Title: ZMO0739 – Antibiotic biosynthesis monooxygenase, Zymomonas mobilis

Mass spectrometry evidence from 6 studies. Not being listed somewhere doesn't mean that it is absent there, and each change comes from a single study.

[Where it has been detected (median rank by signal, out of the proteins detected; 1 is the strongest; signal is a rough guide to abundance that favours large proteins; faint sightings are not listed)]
  cultured cells  no. 500 of 1500 (6 studies, 320 to 820)

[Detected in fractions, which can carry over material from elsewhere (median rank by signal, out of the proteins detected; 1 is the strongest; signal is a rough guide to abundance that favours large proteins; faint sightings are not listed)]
  cultured cells, culture medium  no. 320 of 1200 (1 study)

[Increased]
  50% hydrolysate vs minimal medium — Zymomonas mobilis ZM4 cultures grown anaerobically — 1.5x (n=3)
  100% hydrolysate vs minimal medium — Zymomonas mobilis ZM4 cultures grown anaerobically — 1.5x (n=3)